**Mycobacterium tuberculosis Rv2004c (Uncharacterized protein Rv2004c) [P9WLN3]**

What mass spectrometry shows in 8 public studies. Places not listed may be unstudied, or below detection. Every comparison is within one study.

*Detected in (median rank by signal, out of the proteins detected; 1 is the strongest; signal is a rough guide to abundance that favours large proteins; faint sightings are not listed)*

* cultured cells — rank 460 of 2100 (8 studies, middle half 300 to 610)

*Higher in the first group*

* Mycobacterium tuberculosis H37Rv cultured in Middlebrook 7H9 broth | DETA/NO (20 h) vs untreated | 1.8x (n=3)

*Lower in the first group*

* Mycobacterium tuberculosis H37Ra cells grown in 7H9 medium with OADC | corramycin (0.125x MIC, 5 d) vs DMSO | 2.9x (n=4)
* cell lysate of Mycobacterium tuberculosis clinical isolate S169 cultures | acid stress pH 4.5 vs pH 6.5 | 8.4x (n=3)